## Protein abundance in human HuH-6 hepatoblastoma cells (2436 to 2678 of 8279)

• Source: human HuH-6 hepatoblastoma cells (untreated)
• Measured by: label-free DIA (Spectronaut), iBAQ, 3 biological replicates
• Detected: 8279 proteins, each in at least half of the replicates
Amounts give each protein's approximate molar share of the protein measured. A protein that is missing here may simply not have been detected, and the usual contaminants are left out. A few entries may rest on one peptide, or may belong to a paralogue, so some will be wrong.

| rank | symbol | protein | share (ppm) |
| --- | --- | --- | --- |
| 2436 | TRNT1 | CCA tRNA nucleotidyltransferase 1, mitochondrial | 27 |
| 2437 | CLPB | Mitochondrial disaggregase | 27 |
| 2438 | PPFIBP2 | Liprin-beta-2 | 27 |
| 2439 | RAB13 | Ras-related protein Rab-13 | 27 |
| 2440 | RUNX2 | Runt-related transcription factor 2 | 27 |
| 2441 | PUS7 | Pseudouridylate synthase 7 homolog | 27 |
| 2442 | FNBP1L | Formin-binding protein 1-like | 27 |
| 2443 | ZNF326 | DBIRD complex subunit ZNF326 | 27 |
| 2444 | TFB2M | Dimethyladenosine transferase 2, mitochondrial | 27 |
| 2445 | SEC24A | Protein transport protein Sec24A | 27 |
| 2446 | IVD | Isovaleryl-CoA dehydrogenase, mitochondrial | 27 |
| 2447 | AKAP8L | A-kinase anchor protein 8-like | 27 |
| 2448 | ZNF622 | Cytoplasmic 60S subunit biogenesis factor ZNF622 | 27 |
| 2449 | CFL2 | Cofilin-2 | 27 |
| 2450 | Q6ZSR9 | Uncharacterized protein FLJ45252 | 27 |
| 2451 | IMPDH1 | Inosine-5'-monophosphate dehydrogenase 1 | 27 |
| 2452 | WASL | Actin nucleation-promoting factor WASL | 27 |
| 2453 | MRPL33 | Large ribosomal subunit protein bL33m | 27 |
| 2454 | LIMA1 | LIM domain and actin-binding protein 1 | 27 |
| 2455 | LYPLAL1 | Lysophospholipase-like protein 1 | 27 |
| 2456 | UNG | Uracil-DNA glycosylase | 27 |
| 2457 | SOX13 | Transcription factor SOX-13 | 27 |
| 2458 | PAIP1 | Polyadenylate-binding protein-interacting protein 1 | 27 |
| 2459 | BAIAP2 | BAR/IMD domain-containing adapter protein 2 | 27 |
| 2460 | ARID3A | AT-rich interactive domain-containing protein 3A | 27 |
| 2461 | NRBP1 | Nuclear receptor-binding protein | 27 |
| 2462 | RGS10 | Regulator of G-protein signaling 10 | 27 |
| 2463 | PODXL | Podocalyxin | 27 |
| 2464 | ANAPC7 | Anaphase-promoting complex subunit 7 | 27 |
| 2465 | LEMD2 | LEM domain-containing protein 2 | 26 |
| 2466 | NUP88 | Nuclear pore complex protein Nup88 | 26 |
| 2467 | SYAP1 | Synapse-associated protein 1 | 26 |
| 2468 | ELP3 | Elongator complex protein 3 | 26 |
| 2469 | FMC1 | Protein FMC1 homolog | 26 |
| 2470 | KCTD14 | BTB/POZ domain-containing protein KCTD14 | 26 |
| 2471 | CCDC51 | Mitochondrial potassium channel | 26 |
| 2472 | GBA1 | Lysosomal acid glucosylceramidase | 26 |
| 2473 | TEX264 | Testis-expressed protein 264 | 26 |
| 2474 | TMA16 | Translation machinery-associated protein 16 | 26 |
| 2475 | UNC119B | Protein unc-119 homolog B | 26 |
| 2476 | PTK7 | Inactive tyrosine-protein kinase 7 | 26 |
| 2477 | ATAD1 | Outer mitochondrial transmembrane helix translocase | 26 |
| 2478 | SEC24D | Protein transport protein Sec24D | 26 |
| 2479 | APOBEC3C | DNA dC->dU-editing enzyme APOBEC-3C | 26 |
| 2480 | RAB4A | Ras-related protein Rab-4A | 26 |
| 2481 | GOLPH3 | Golgi phosphoprotein 3 | 26 |
| 2482 | RELA | Transcription factor p65 | 26 |
| 2483 | CEMIP2 | Cell surface hyaluronidase CEMIP2 | 26 |
| 2484 | PIPOX | Peroxisomal sarcosine oxidase | 26 |
| 2485 | RAD21 | Double-strand-break repair protein rad21 homolog | 26 |
| 2486 | DPF2 | Zinc finger protein ubi-d4 | 26 |
| 2487 | KIFBP | KIF-binding protein | 26 |
| 2488 | PTK2 | Focal adhesion kinase 1 | 26 |
| 2489 | CAB39 | Calcium-binding protein 39 | 26 |
| 2490 | ISOC2 | Isochorismatase domain-containing protein 2 | 26 |
| 2491 | TBC1D13 | TBC1 domain family member 13 | 26 |
| 2492 | MRPL55 | Large ribosomal subunit protein mL55 | 26 |
| 2493 | GPT2 | Alanine aminotransferase 2 | 26 |
| 2494 | CPSF1 | Cleavage and polyadenylation specificity factor subunit 1 | 26 |
| 2495 | ABCG2 | Broad substrate specificity ATP-binding cassette transporter ABCG2 | 26 |
| 2496 | OVCA2 | Esterase OVCA2 | 26 |
| 2497 | A1CF | APOBEC1 complementation factor | 26 |
| 2498 | EXOC7 | Exocyst complex component 7 | 26 |
| 2499 | CDC20 | Cell division cycle protein 20 homolog | 26 |
| 2500 | EMC6 | ER membrane protein complex subunit 6 | 26 |
| 2501 | PXN | Paxillin | 26 |
| 2502 | STK26 | Serine/threonine-protein kinase 26 | 26 |
| 2503 | LGALS3BP | Galectin-3-binding protein | 26 |
| 2504 | NCAPD2 | Condensin complex subunit 1 | 26 |
| 2505 | AGL | Glycogen debranching enzyme | 25 |
| 2506 | MARCKS | Myristoylated alanine-rich C-kinase substrate | 25 |
| 2507 | ASF1B | Histone chaperone ASF1B | 25 |
| 2508 | MAP7 | Ensconsin | 25 |
| 2509 | MTHFS | 5-formyltetrahydrofolate cyclo-ligase | 25 |
| 2510 | EPB41L2 | Band 4.1-like protein 2 | 25 |
| 2511 | ZFPL1 | Zinc finger protein-like 1 | 25 |
| 2512 | HK2 | Hexokinase-2 | 25 |
| 2513 | CDC27 | Cell division cycle protein 27 homolog | 25 |
| 2514 | MED20 | Mediator of RNA polymerase II transcription subunit 20 | 25 |
| 2515 | AHCYL1 | S-adenosylhomocysteine hydrolase-like protein 1 | 25 |
| 2516 | ABLIM1 | Actin-binding LIM protein 1 | 25 |
| 2517 | DMAC1 | Distal membrane-arm assembly complex protein 1 | 25 |
| 2518 | FHL3 | Four and a half LIM domains protein 3 | 25 |
| 2519 | RTKN | Rhotekin | 25 |
| 2520 | XPO5 | Exportin-5 | 25 |
| 2521 | STX7 | Syntaxin-7 | 25 |
| 2522 | FLOT1 | Flotillin-1 | 25 |
| 2523 | AP1G1 | AP-1 complex subunit gamma-1 | 25 |
| 2524 | ATL2 | Atlastin-2 | 25 |
| 2525 | GAPVD1 | GTPase-activating protein and VPS9 domain-containing protein 1 | 25 |
| 2526 | CHRAC1 | Chromatin accessibility complex protein 1 | 25 |
| 2527 | CETN2 | Centrin-2 | 25 |
| 2528 | PTP4A1 | Protein tyrosine phosphatase type IVA 1 | 25 |
| 2529 | LSR | Lipolysis-stimulated lipoprotein receptor | 25 |
| 2530 | COX7C | Cytochrome c oxidase subunit 7C, mitochondrial | 25 |
| 2531 | STK4 | Serine/threonine-protein kinase 4 | 25 |
| 2532 | ERAL1 | GTPase Era, mitochondrial | 25 |
| 2533 | PFKM | ATP-dependent 6-phosphofructokinase, muscle type | 25 |
| 2534 | NUMA1 | Nuclear mitotic apparatus protein 1 | 25 |
| 2535 | SCYL1 | N-terminal kinase-like protein | 25 |
| 2536 | AIDA | Axin interactor, dorsalization-associated protein | 25 |
| 2537 | PLRG1 | Pleiotropic regulator 1 | 25 |
| 2538 | RRP7A | Ribosomal RNA-processing protein 7 homolog A | 25 |
| 2539 | RNF2 | E3 ubiquitin-protein ligase RING2 | 25 |
| 2540 | WDFY1 | WD repeat and FYVE domain-containing protein 1 | 25 |
| 2541 | RAB11B | Ras-related protein Rab-11B | 25 |
| 2542 | TMEM41A | Transmembrane protein 41A | 25 |
| 2543 | STX5 | Syntaxin-5 | 25 |
| 2544 | FTSJ3 | pre-rRNA 2'-O-ribose RNA methyltransferase FTSJ3 | 25 |
| 2545 | MPI | Mannose-6-phosphate isomerase | 25 |
| 2546 | TKFC | Triokinase/FMN cyclase | 25 |
| 2547 | PRKACA | cAMP-dependent protein kinase catalytic subunit alpha | 25 |
| 2548 | ARFIP1 | Arfaptin-1 | 25 |
| 2549 | CRADD | Death domain-containing protein CRADD | 25 |
| 2550 | PLK1 | Serine/threonine-protein kinase PLK1 | 25 |
| 2551 | EXOSC3 | Exosome complex component RRP40 | 25 |
| 2552 | LAMTOR3 | Ragulator complex protein LAMTOR3 | 25 |
| 2553 | OCLN | Occludin | 25 |
| 2554 | ERC1 | ELKS/Rab6-interacting/CAST family member 1 | 25 |
| 2555 | DHRS11 | Dehydrogenase/reductase SDR family member 11 | 25 |
| 2556 | RCL1 | RNA 3'-terminal phosphate cyclase-like protein | 25 |
| 2557 | HDHD2 | Haloacid dehalogenase-like hydrolase domain-containing protein 2 | 25 |
| 2558 | IPO4 | Importin-4 | 25 |
| 2559 | PWP1 | Periodic tryptophan protein 1 homolog | 25 |
| 2560 | TMEM126A | Transmembrane protein 126A | 25 |
| 2561 | PFDN5 | Prefoldin subunit 5 | 25 |
| 2562 | SENP3 | Sentrin-specific protease 3 | 25 |
| 2563 | PARVA | Alpha-parvin | 25 |
| 2564 | TAB1 | TGF-beta-activated kinase 1 and MAP3K7-binding protein 1 | 25 |
| 2565 | SYF2 | Pre-mRNA-splicing factor SYF2 | 25 |
| 2566 | CDCA8 | Borealin | 25 |
| 2567 | NDUFAF3 | NADH dehydrogenase [ubiquinone] 1 alpha subcomplex assembly factor 3 | 25 |
| 2568 | CLPP | ATP-dependent Clp protease proteolytic subunit, mitochondrial | 25 |
| 2569 | NUCB2 | Nucleobindin-2 | 25 |
| 2570 | MTX1 | Metaxin-1 | 25 |
| 2571 | M6PR | Cation-dependent mannose-6-phosphate receptor | 25 |
| 2572 | POLR2A | DNA-directed RNA polymerase II subunit RPB1 | 24 |
| 2573 | ABCF3 | ATP-binding cassette sub-family F member 3 | 24 |
| 2574 | CARS2 | Probable cysteine--tRNA ligase, mitochondrial | 24 |
| 2575 | HNF4A | Hepatocyte nuclear factor 4-alpha | 24 |
| 2576 | PPIL2 | RING-type E3 ubiquitin-protein ligase PPIL2 | 24 |
| 2577 | TOMM5 | Mitochondrial import receptor subunit TOM5 homolog | 24 |
| 2578 | CNOT3 | CCR4-NOT transcription complex subunit 3 | 24 |
| 2579 | MTA3 | Metastasis-associated protein MTA3 | 24 |
| 2580 | TRAPPC4 | Trafficking protein particle complex subunit 4 | 24 |
| 2581 | EGFR | Epidermal growth factor receptor | 24 |
| 2582 | DNASE2 | Deoxyribonuclease-2-alpha | 24 |
| 2583 | NDC1 | Nucleoporin NDC1 | 24 |
| 2584 | FAM98B | Protein FAM98B | 24 |
| 2585 | COPS7B | COP9 signalosome complex subunit 7b | 24 |
| 2586 | NOC4L | Nucleolar complex protein 4 homolog | 24 |
| 2587 | UTP15 | U3 small nucleolar RNA-associated protein 15 homolog | 24 |
| 2588 | LARS2 | Leucine--tRNA ligase, mitochondrial | 24 |
| 2589 | SAP30BP | SAP30-binding protein | 24 |
| 2590 | LTV1 | Protein LTV1 homolog | 24 |
| 2591 | ARMC1 | Armadillo repeat-containing protein 1 | 24 |
| 2592 | POP7 | Ribonuclease P protein subunit p20 | 24 |
| 2593 | GUK1 | Guanylate kinase | 24 |
| 2594 | SZRD1 | SUZ RNA-binding domain-containing | 24 |
| 2595 | KLC1 | Kinesin light chain 1 | 24 |
| 2596 | ZW10 | Centromere/kinetochore protein zw10 homolog | 24 |
| 2597 | AUP1 | Lipid droplet-regulating VLDL assembly factor AUP1 | 24 |
| 2598 | MEAF6 | Chromatin modification-related protein MEAF6 | 24 |
| 2599 | TMEM167A | Protein kish-A | 24 |
| 2600 | FIS1 | Mitochondrial fission 1 protein | 24 |
| 2601 | PTTG1IP | Pituitary tumor-transforming gene 1 protein-interacting protein | 24 |
| 2602 | MAP2K4 | Dual specificity mitogen-activated protein kinase kinase 4 | 24 |
| 2603 | NELFB | Negative elongation factor B | 24 |
| 2604 | MYL9 | Myosin regulatory light polypeptide 9 | 24 |
| 2605 | DOCK9 | Dedicator of cytokinesis protein 9 | 24 |
| 2606 | EXOSC7 | Exosome complex component RRP42 | 24 |
| 2607 | SYNJ2BP | Synaptojanin-2-binding protein | 24 |
| 2608 | MPHOSPH6 | M-phase phosphoprotein 6 | 24 |
| 2609 | AGTRAP | Type-1 angiotensin II receptor-associated protein | 24 |
| 2610 | TPRKB | EKC/KEOPS complex subunit TPRKB | 24 |
| 2611 | DIMT1 | Dimethyladenosine transferase | 24 |
| 2612 | BCAM | Basal cell adhesion molecule | 24 |
| 2613 | RAD18 | E3 ubiquitin-protein ligase RAD18 | 24 |
| 2614 | UBAC2 | Ubiquitin-associated domain-containing protein 2 | 24 |
| 2615 | ALAD | Delta-aminolevulinic acid dehydratase | 24 |
| 2616 | STIM1 | Stromal interaction molecule 1 | 24 |
| 2617 | CLPTM1 | Putative lipid scramblase CLPTM1 | 24 |
| 2618 | RBMS1 | RNA-binding motif, single-stranded-interacting protein 1 | 24 |
| 2619 | NENF | Neudesin | 24 |
| 2620 | LAMTOR2 | Ragulator complex protein LAMTOR2 | 24 |
| 2621 | SWAP70 | Switch-associated protein 70 | 24 |
| 2622 | MPC2 | Mitochondrial pyruvate carrier 2 | 24 |
| 2623 | EIF2S3B | Eukaryotic translation initiation factor 2 subunit 3B | 24 |
| 2624 | CUSTOS | Protein CUSTOS | 24 |
| 2625 | STAU2 | Double-stranded RNA-binding protein Staufen homolog 2 | 24 |
| 2626 | RAB3D | Ras-related protein Rab-3D | 24 |
| 2627 | MRPL20 | Large ribosomal subunit protein bL20m | 24 |
| 2628 | SMYD5 | Protein-lysine N-trimethyltransferase SMYD5 | 24 |
| 2629 | UFL1 | E3 UFM1-protein ligase 1 | 24 |
| 2630 | CTSE | Cathepsin E | 24 |
| 2631 | CD276 | CD276 antigen | 24 |
| 2632 | CUL4B | Cullin-4B | 24 |
| 2633 | CDH1 | Cadherin-1 | 24 |
| 2634 | C1D | Nuclear nucleic acid-binding protein C1D | 24 |
| 2635 | LMAN2L | VIP36-like protein | 24 |
| 2636 | PIH1D1 | PIH1 domain-containing protein 1 | 24 |
| 2637 | HARS2 | Histidine--tRNA ligase, mitochondrial | 24 |
| 2638 | RAB34 | Ras-related protein Rab-34 | 24 |
| 2639 | MORF4L1 | Mortality factor 4-like protein 1 | 24 |
| 2640 | IRGQ | Immunity-related GTPase family Q protein | 24 |
| 2641 | RBM34 | RNA-binding protein 34 | 24 |
| 2642 | RPP38 | Ribonuclease P protein subunit p38 | 24 |
| 2643 | SACM1L | Phosphatidylinositol-3-phosphatase SAC1 | 23 |
| 2644 | POLR1G | DNA-directed RNA polymerase I subunit RPA34 | 23 |
| 2645 | MRPS14 | Small ribosomal subunit protein uS14m | 23 |
| 2646 | MCMBP | Mini-chromosome maintenance complex-binding protein | 23 |
| 2647 | RABL6 | Rab-like protein 6 | 23 |
| 2648 | KIF11 | Kinesin-like protein KIF11 | 23 |
| 2649 | RIOX2 | Ribosomal oxygenase 2 | 23 |
| 2650 | PURA | Transcriptional activator protein Pur-alpha | 23 |
| 2651 | OSBPL9 | Oxysterol-binding protein-related protein 9 | 23 |
| 2652 | CCDC59 | Thyroid transcription factor 1-associated protein 26 | 23 |
| 2653 | CIAO1 | Probable cytosolic iron-sulfur protein assembly protein CIAO1 | 23 |
| 2654 | HGH1 | Protein HGH1 homolog | 23 |
| 2655 | HSD17B11 | Estradiol 17-beta-dehydrogenase 11 | 23 |
| 2656 | RMDN1 | Regulator of microtubule dynamics protein 1 | 23 |
| 2657 | DYNLRB1 | Dynein light chain roadblock-type 1 | 23 |
| 2658 | NUCKS1 | Nuclear ubiquitous casein and cyclin-dependent kinase substrate 1 | 23 |
| 2659 | RDH11 | Retinol dehydrogenase 11 | 23 |
| 2660 | MAN1A1 | Mannosyl-oligosaccharide 1,2-alpha-mannosidase IA | 23 |
| 2661 | BAZ1B | Tyrosine-protein kinase BAZ1B | 23 |
| 2662 | NDUFS4 | NADH dehydrogenase [ubiquinone] iron-sulfur protein 4, mitochondrial | 23 |
| 2663 | MRPS5 | Small ribosomal subunit protein uS5m | 23 |
| 2664 | POLR1D | DNA-directed RNA polymerases I and III subunit RPAC2 | 23 |
| 2665 | EIF4E2 | Eukaryotic translation initiation factor 4E type 2 | 23 |
| 2666 | KLC4 | Kinesin light chain 4 | 23 |
| 2667 | SNX17 | Sorting nexin-17 | 23 |
| 2668 | EPS15L1 | Epidermal growth factor receptor substrate 15-like 1 | 23 |
| 2669 | RBM26 | RNA-binding protein 26 | 23 |
| 2670 | ATG101 | Autophagy-related protein 101 | 23 |
| 2671 | DUSP12 | Dual specificity protein phosphatase 12 | 23 |
| 2672 | ECE1 | Endothelin-converting enzyme 1 | 23 |
| 2673 | NQO2 | Ribosyldihydronicotinamide dehydrogenase [quinone] | 23 |
| 2674 | CDK4 | Cyclin-dependent kinase 4 | 23 |
| 2675 | UAP1L1 | UDP-N-acetylhexosamine pyrophosphorylase-like protein 1 | 23 |
| 2676 | MAP2K3 | Dual specificity mitogen-activated protein kinase kinase 3 | 23 |
| 2677 | NAALAD2 | N-acetylated-alpha-linked acidic dipeptidase 2 | 23 |
| 2678 | ZC3H14 | Zinc finger CCCH domain-containing protein 14 | 23 |